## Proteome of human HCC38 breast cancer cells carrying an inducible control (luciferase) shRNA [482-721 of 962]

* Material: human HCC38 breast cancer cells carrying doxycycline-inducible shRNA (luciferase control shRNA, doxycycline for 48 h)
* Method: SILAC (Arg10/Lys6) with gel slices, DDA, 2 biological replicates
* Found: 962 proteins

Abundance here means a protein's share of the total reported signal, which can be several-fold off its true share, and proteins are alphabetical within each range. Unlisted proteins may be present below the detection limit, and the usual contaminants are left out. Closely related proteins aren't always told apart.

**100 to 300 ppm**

| Symbol | Protein id | Name |
| --- | --- | --- |
| AKR1A1 | P14550 | Aldo-keto reductase family 1 member A1 |
| ALCAM | Q13740 | CD166 antigen |
| ALYREF | Q86V81 | THO complex subunit 4 |
| AP2B1 | P63010 | AP-2 complex subunit beta |
| ARPC3 | O15145 | Actin-related protein 2/3 complex subunit 3 |
| ATP5F1C | P36542 | ATP synthase F(1) complex subunit gamma, mitochondrial |
| BCCIP | Q9P287 | BRCA2 and CDKN1A-interacting protein |
| CAND1 | Q86VP6 | Cullin-associated NEDD8-dissociated protein 1 |
| CDK1 | P06493 | Cyclin-dependent kinase 1 |
| CFL2 | Q9Y281 | Cofilin-2 |
| COPG1 | Q9Y678 | Coatomer subunit gamma-1 |
| CPNE1 | Q99829 | Copine-1 |
| CPNE3 | O75131 | Copine-3 |
| CRYZ | Q08257 | Quinone oxidoreductase |
| CTNNB1 | P35222 | Catenin beta-1 |
| CTNND1 | O60716 | Catenin delta-1 |
| DDAH1 | O94760 | N(G),N(G)-dimethylarginine dimethylaminohydrolase 1 |
| DHX15 | O43143 | ATP-dependent RNA helicase DHX15 |
| DPYSL3 | Q14195 | Dihydropyrimidinase-related protein 3 |
| EEF1A2 | Q05639 | Elongation factor 1-alpha 2 |
| EIF3B | P55884 | Eukaryotic translation initiation factor 3 subunit B |
| EIF4E | P06730 | Eukaryotic translation initiation factor 4E |
| EMD | P50402 | Emerin |
| ERLIN2/ERLIN1 | O94905 | Erlin-2 |
| ESD | P10768 | S-formylglutathione hydrolase |
| ESYT1 | Q9BSJ8 | Extended synaptotagmin-1 |
| ETFA | P13804 | Electron transfer flavoprotein subunit alpha, mitochondrial |
| FUS | P35637 | RNA-binding protein FUS |
| G3BP1 | Q13283 | Ras GTPase-activating protein-binding protein 1 |
| GALNT2 | Q10471 | Polypeptide N-acetylgalactosaminyltransferase 2 |
| GCLM | P48507 | Glutamate--cysteine ligase regulatory subunit |
| HADHA | P40939 | Trifunctional enzyme subunit alpha, mitochondrial |
| HINT1 | P49773 | Adenosine 5'-monophosphoramidase HINT1 |
| HLA-B | P01889 | HLA class I histocompatibility antigen, B alpha chain |
| HMGB2 | P26583 | High mobility group protein B2 |
| HNRNPA0 | Q13151 | Heterogeneous nuclear ribonucleoprotein A0 |
| HNRNPR | O43390 | Heterogeneous nuclear ribonucleoprotein R |
| IARS1 | P41252 | Isoleucine--tRNA ligase, cytoplasmic |
| IDH1 | O75874 | Isocitrate dehydrogenase [NADP] cytoplasmic |
| ILF2 | Q12905 | Interleukin enhancer-binding factor 2 |
| IMMT | Q16891 | MICOS complex subunit MIC60 |
| KTN1 | Q86UP2 | Kinectin |
| LAP3 | P28838 | Cytosol aminopeptidase |
| LGALS3 | P17931 | Galectin-3 |
| LMNB2 | Q03252 | Lamin-B2 |
| MARS1 | P56192 | Methionine--tRNA ligase, cytoplasmic |
| MOGS | Q13724 | Mannosyl-oligosaccharide glucosidase |
| NAA10 | P41227 | N-alpha-acetyltransferase 10 |
| NACA | Q13765 | Nascent polypeptide-associated complex subunit alpha |
| NAMPT | P43490 | Nicotinamide phosphoribosyltransferase |
| NASP | P49321 | Nuclear autoantigenic sperm protein |
| NSUN2 | Q08J23 | RNA cytosine C(5)-methyltransferase NSUN2 |
| OAT | P04181 | Ornithine aminotransferase, mitochondrial |
| PABPC4 | Q13310 | Polyadenylate-binding protein 4 |
| PAK2 | Q13177 | Serine/threonine-protein kinase PAK 2 |
| PDLIM7 | Q9NR12 | PDZ and LIM domain protein 7 |
| PLIN3 | O60664 | Perilipin-3 |
| PRMT1 | Q99873 | Protein arginine N-methyltransferase 1 |
| PSMA2 | P25787 | Proteasome subunit alpha type-2 |
| PSMA6 | P60900 | Proteasome subunit alpha type-6 |
| PSMD3 | O43242 | 26S proteasome non-ATPase regulatory subunit 3 |
| PSMD6 | Q15008 | 26S proteasome non-ATPase regulatory subunit 6 |
| PYGB | P11216 | Glycogen phosphorylase, brain form |
| RAB10 | P61026 | Ras-related protein Rab-10 |
| RAP1A/RAP1B/RAP1BL | P62834 | Ras-related protein Rap-1A |
| RHOC | P08134 | Rho-related GTP-binding protein RhoC |
| RPL18 | Q07020 | Large ribosomal subunit protein eL18 |
| RPL21 | P46778 | Large ribosomal subunit protein eL21 |
| RPL26 | P61254 | Large ribosomal subunit protein uL24 |
| RPL9 | P32969 | Large ribosomal subunit protein uL6 |
| RPN2 | P04844 | Dolichyl-diphosphooligosaccharide--protein glycosyltransferase subunit 2 |
| RPS23 | P62266 | Small ribosomal subunit protein uS12 |
| RPS29 | P62273 | Small ribosomal subunit protein uS14 |
| SEC23A | Q15436 | Protein transport protein Sec23A |
| SEPTIN7 | Q16181 | Septin-7 |
| SRSF2 | Q01130 | Serine/arginine-rich splicing factor 2 |
| SSBP1 | Q04837 | Single-stranded DNA-binding protein, mitochondrial |
| STRAP | Q9Y3F4 | Serine-threonine kinase receptor-associated protein |
| TCERG1 | O14776 | Transcription elongation regulator 1 |
| TOP1 | P11387 | DNA topoisomerase 1 |
| TOP2B | Q02880 | DNA topoisomerase 2-beta |
| UAP1 | Q16222 | UDP-N-acetylhexosamine pyrophosphorylase |
| UPF1 | Q92900 | Regulator of nonsense transcripts 1 |
| UQCRC2 | P22695 | Cytochrome b-c1 complex subunit 2, mitochondrial |
| USO1 | O60763 | General vesicular transport factor p115 |
| VASP | P50552 | Vasodilator-stimulated phosphoprotein |
| VDAC3 | Q9Y277 | Non-selective voltage-gated ion channel VDAC3 |

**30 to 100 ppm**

| Symbol | Protein id | Name |
| --- | --- | --- |
| AASDHPPT | Q9NRN7 | L-aminoadipate-semialdehyde dehydrogenase-phosphopantetheinyl transferase |
| ABCE1 | P61221 | ATP-binding cassette sub-family E member 1 |
| ACADVL | P49748 | Very long-chain specific acyl-CoA dehydrogenase, mitochondrial |
| ACOT7 | O00154 | Cytosolic acyl coenzyme A thioester hydrolase |
| ACSL3 | O95573 | Fatty acid CoA ligase Acsl3 |
| ADSL | P30566 | Adenylosuccinate lyase |
| ADSS2 | P30520 | Adenylosuccinate synthetase isozyme 2 |
| ALDH18A1 | P54886 | Delta-1-pyrroline-5-carboxylate synthase |
| ANP32A | P39687 | Acidic leucine-rich nuclear phosphoprotein 32 family member A |
| ANXA11 | P50995 | Annexin A11 |
| ANXA7 | P20073 | Annexin A7 |
| APEX1 | P27695 | DNA repair nuclease/redox regulator APEX1 |
| ARHGEF2 | Q92974 | Rho guanine nucleotide exchange factor 2 |
| ATP6V1A | P38606 | V-type proton ATPase catalytic subunit A |
| B2M | P61769 | Beta-2-microglobulin |
| BLM | P54132 | RecQ-like DNA helicase BLM |
| BTF3 | P20290 | Transcription factor BTF3 |
| CAPNS1 | P04632 | Calpain small subunit 1 |
| CAPRIN1 | Q14444 | Caprin-1 |
| CAT | P04040 | Catalase |
| CCDC6 | Q16204 | Coiled-coil domain-containing protein 6 |
| CDC42 | P60953 | Cell division control protein 42 homolog |
| CHORDC1 | Q9UHD1 | Cysteine and histidine-rich domain-containing protein 1 |
| CLINT1 | Q14677 | Clathrin interactor 1 |
| COPE | O14579 | Coatomer subunit epsilon |
| COPZ1 | P61923 | Coatomer subunit zeta-1 |
| CORO1B | Q9BR76 | Coronin-1B |
| CSK/MATK | P41240 | Tyrosine-protein kinase CSK |
| CSNK2B | P67870 | Casein kinase II subunit beta |
| CTNNA1 | P35221 | Catenin alpha-1 |
| CTTN | Q14247 | Src substrate cortactin |
| DDX17 | Q92841 | Probable ATP-dependent RNA helicase DDX17 |
| DDX39A | O00148 | ATP-dependent RNA helicase DDX39A |
| DLD | P09622 | Dihydrolipoyl dehydrogenase, mitochondrial |
| DLST | P36957 | Dihydrolipoyllysine-residue succinyltransferase component of 2-oxoglutarate dehydrogenase complex, mitochondrial |
| DNAJB11 | Q9UBS4 | DnaJ homolog subfamily B member 11 |
| DPP3 | Q9NY33 | Dipeptidyl peptidase 3 |
| ECHS1 | P30084 | Enoyl-CoA hydratase, mitochondrial |
| EEF1B2 | P24534 | Elongation factor 1-beta |
| EFCAB5 | A4FU69 | EF-hand calcium-binding domain-containing protein 5 |
| EFHD2 | Q96C19 | EF-hand domain-containing protein D2 |
| EHD2 | Q9NZN4 | EH domain-containing protein 2 |
| EIF3E | P60228 | Eukaryotic translation initiation factor 3 subunit E |
| EIF3F | O00303 | Eukaryotic translation initiation factor 3 subunit F |
| EIF3I | Q13347 | Eukaryotic translation initiation factor 3 subunit I |
| EIF4G2 | P78344 | Eukaryotic translation initiation factor 4 gamma 2 |
| ELAVL1 | Q15717 | ELAV-like protein 1 |
| ELOB | Q15370 | Elongin-B |
| ERH | P84090 | Enhancer of rudimentary homolog |
| ERP44 | Q9BS26 | Endoplasmic reticulum resident protein 44 |
| FAM50A/FAM50B | Q14320 | Protein FAM50A |
| GARS1 | P41250 | Glycine--tRNA ligase |
| GBE1 | Q04446 | 1,4-alpha-glucan-branching enzyme |
| GFPT1 | Q06210 | Glutamine--fructose-6-phosphate aminotransferase [isomerizing] 1 |
| GLUD1/GLUD2 | P00367 | Glutamate dehydrogenase 1, mitochondrial |
| GNAS | P63092 | Guanine nucleotide-binding protein G(s) subunit alpha isoforms short |
| GNB1 | P62873 | Guanine nucleotide-binding protein G(I)/G(S)/G(T) subunit beta-1 |
| GPRC5A | Q8NFJ5 | Retinoic acid-induced protein 3 |
| GSPT1/GSPT2 | P15170 | Eukaryotic peptide chain release factor GTP-binding subunit ERF3A |
| GSS | P48637 | Glutathione synthetase |
| GSTM3 | P21266 | Glutathione S-transferase Mu 3 |
| H1-5 | P16401 | Histone H1.5 |
| HLA-C | P10321 | HLA class I histocompatibility antigen, C alpha chain |
| HNRNPUL2 | Q1KMD3 | Heterogeneous nuclear ribonucleoprotein U-like protein 2 |
| HP1BP3 | Q5SSJ5 | Heterochromatin protein 1-binding protein 3 |
| IGF2BP2 | Q9Y6M1 | Insulin-like growth factor 2 mRNA-binding protein 2 |
| KPNA2 | P52292 | Importin subunit alpha-1 |
| L1CAM | P32004 | Neural cell adhesion molecule L1 |
| LARS1 | Q9P2J5 | Leucine--tRNA ligase, cytoplasmic |
| LETM1 | O95202 | Mitochondrial proton/calcium exchanger protein |
| LIMA1 | Q9UHB6 | LIM domain and actin-binding protein 1 |
| LMAN2 | Q12907 | Vesicular integral-membrane protein VIP36 |
| MAT2A | P31153 | S-adenosylmethionine synthase isoform type-2 |
| MRE11 | P49959 | Double-strand break repair protein MRE11 |
| MTDH | Q86UE4 | Protein LYRIC |
| NAA50 | Q9GZZ1 | N-alpha-acetyltransferase 50 |
| NCLN | Q969V3 | BOS complex subunit NCLN |
| NIBAN2 | Q96TA1 | Protein Niban 2 |
| NME1 | P15531 | Nucleoside diphosphate kinase A |
| NMT1 | P30419 | Glycylpeptide N-tetradecanoyltransferase 1 |
| NOP2 | P46087 | 28S rRNA (cytosine(4447)-C(5))-methyltransferase |
| PAPSS2 | O95340 | Bifunctional 3'-phosphoadenosine 5'-phosphosulfate synthase 2 |
| PDIA4 | P13667 | Protein disulfide-isomerase A4 |
| PFAS | O15067 | Phosphoribosylformylglycinamidine synthase |
| PGRMC2 | O15173 | Membrane-associated progesterone receptor component 2 |
| PML | P29590 | Protein PML |
| PPIF | P30405 | Peptidyl-prolyl cis-trans isomerase F, mitochondrial |
| PPP1R12A | O14974 | Protein phosphatase 1 regulatory subunit 12A |
| PRKACA/PRKACB | P17612 | cAMP-dependent protein kinase catalytic subunit alpha |
| PRPS2 | P11908 | Ribose-phosphate pyrophosphokinase 2 |
| PSIP1 | O75475 | PC4 and SFRS1-interacting protein |
| PSMA3 | P25788 | Proteasome subunit alpha type-3 |
| PSMB4 | P28070 | Proteasome subunit beta type-4 |
| PSMD12 | O00232 | 26S proteasome non-ATPase regulatory subunit 12 |
| PSMD14 | O00487 | 26S proteasome non-ATPase regulatory subunit 14 |
| PSMD4 | P55036 | 26S proteasome non-ATPase regulatory subunit 4 |
| PSMD5 | Q16401 | 26S proteasome non-ATPase regulatory subunit 5 |
| PSME1 | Q06323 | Proteasome activator complex subunit 1 |
| PSME2 | Q9UL46 | Proteasome activator complex subunit 2 |
| PTPRF | P10586 | Receptor-type tyrosine-protein phosphatase F |
| PYCR2 | Q96C36 | Pyrroline-5-carboxylate reductase 2 |
| RAB18 | Q9NP72 | Ras-related protein Rab-18 |
| RAB2A/RAB2B | P61019 | Ras-related protein Rab-2A |
| RAB32/RAB29/RAB38 | Q13637 | Ras-related protein Rab-32 |
| RAB8A | P61006 | Ras-related protein Rab-8A |
| RAD23B | P54727 | UV excision repair protein RAD23 homolog B |
| RAD50 | Q92878 | DNA repair protein RAD50 |
| RANBP1 | P43487 | Ran-specific GTPase-activating protein |
| RANGAP1 | P46060 | Ran GTPase-activating protein 1 |
| RBM14 | Q96PK6 | RNA-binding protein 14 |
| RBM25 | P49756 | RNA-binding protein 25 |
| RCC1 | P18754 | Regulator of chromosome condensation |
| RCN1 | Q15293 | Reticulocalbin-1 |
| RDX | P35241 | Radixin |
| REEP5 | Q00765 | Receptor expression-enhancing protein 5 |
| RER1 | O15258 | Protein RER1 |
| RPL28 | P46779 | Large ribosomal subunit protein eL28 |
| RPL32 | P62910 | Large ribosomal subunit protein eL32 |
| RPL34 | P49207 | Large ribosomal subunit protein eL34 |
| RPLP1 | P05386 | Large ribosomal subunit protein P1 |
| RPS27/RPS27L | P42677 | Small ribosomal subunit protein eS27 |
| RPS5 | P46782 | Small ribosomal subunit protein uS7 |
| SAFB/SAFB2 | Q15424 | Scaffold attachment factor B1 |
| SCFD1 | Q8WVM8 | Sec1 family domain-containing protein 1 |
| SEC22B | O75396 | Vesicle-trafficking protein SEC22b |
| SEPTIN2 | Q15019 | Septin-2 |
| SERBP1 | Q8NC51 | SERPINE1 mRNA-binding protein 1 |
| SF3A1 | Q15459 | Splicing factor 3A subunit 1 |
| SF3B2 | Q13435 | Splicing factor 3B subunit 2 |
| SFXN1 | Q9H9B4 | Sideroflexin-1 |
| SLC7A5 | Q01650 | Large neutral amino acids transporter small subunit 1 |
| SLTM | Q9NWH9 | SAFB-like transcription modulator |
| SMU1 | Q2TAY7 | WD40 repeat-containing protein SMU1 |
| SNRNP200 | O75643 | U5 small nuclear ribonucleoprotein 200 kDa helicase |
| SNRPA | P09012 | U1 small nuclear ribonucleoprotein A |
| SNRPD3 | P62318 | Small nuclear ribonucleoprotein Sm D3 |
| SNRPE | P62304 | Small nuclear ribonucleoprotein E |
| SOD2 | P04179 | Superoxide dismutase [Mn], mitochondrial |
| SRSF10 | O75494 | Serine/arginine-rich splicing factor 10 |
| SRSF6 | Q13247 | Serine/arginine-rich splicing factor 6 |
| STAT3 | P40763 | Signal transducer and activator of transcription 3 |
| SUGT1 | Q9Y2Z0 | Protein SGT1 homolog |
| TAF15 | Q92804 | TATA-binding protein-associated factor 2N |
| TFG | Q92734 | Protein TFG |
| TJP1 | Q07157 | Tight junction protein 1 |
| TMEM43 | Q9BTV4 | Transmembrane protein 43 |
| TOP2A | P11388 | DNA topoisomerase 2-alpha |
| TRIP13 | Q15645 | Pachytene checkpoint protein 2 homolog |
| UFC1 | Q9Y3C8 | Ubiquitin-fold modifier-conjugating enzyme 1 |
| UQCRC1 | P31930 | Cytochrome b-c1 complex subunit 1, mitochondrial |
| VTA1 | Q9NP79 | Vacuolar protein sorting-associated protein VTA1 homolog |
| WASHC4 | Q2M389 | WASH complex subunit 4 |
| XRN2 | Q9H0D6 | 5'-3' exoribonuclease 2 |